# Myl12a – Myosin light chain 12A, Rattus norvegicus [A0A8I5ZNJ5]

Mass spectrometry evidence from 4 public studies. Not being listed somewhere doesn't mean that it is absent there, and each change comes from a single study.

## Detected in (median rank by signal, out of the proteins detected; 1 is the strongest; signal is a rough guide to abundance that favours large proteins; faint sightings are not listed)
lung — #150 of 5100 (1 study)
bone marrow mesenchymal stromal cells — #250 of 7300 (1 study)
skeletal muscle — #500 of 3400 (1 study)
neurointermediate lobe of pituitary — #3200 of 7000 (1 study)

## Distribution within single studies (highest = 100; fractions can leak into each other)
lung 100, kidney 42, skeletal muscle 32, testis 11

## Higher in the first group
neonatal rat ventricular myocytes in culture | Tbx18 transduction vs GFP transduction | 1.9x (n=5)

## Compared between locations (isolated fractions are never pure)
Rattus norvegicus | lung vs kidney | 2.2x higher (n=4)
Rattus norvegicus | testis vs kidney | 3.5x lower (n=4)